# Regulator of telomere elongation helicase 1 (RTEL1-TNFRSF6B), Homo sapiens [F6WH68]

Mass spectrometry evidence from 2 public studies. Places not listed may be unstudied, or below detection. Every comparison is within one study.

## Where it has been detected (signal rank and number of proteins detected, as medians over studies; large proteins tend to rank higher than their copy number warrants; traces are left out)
MCF7 cells  no. 5200 of 8600 (1 study)

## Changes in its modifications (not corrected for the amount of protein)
S779 phosphorylation (F6WH68): ZNF217 knockout vs wild type, in human RC-K8 lymphoma cell clones: 2× lower (n=4)
S847 phosphorylation (F6WH68): ZNF217 knockout vs wild type, in human RC-K8 lymphoma cell clones: 2× lower (n=4)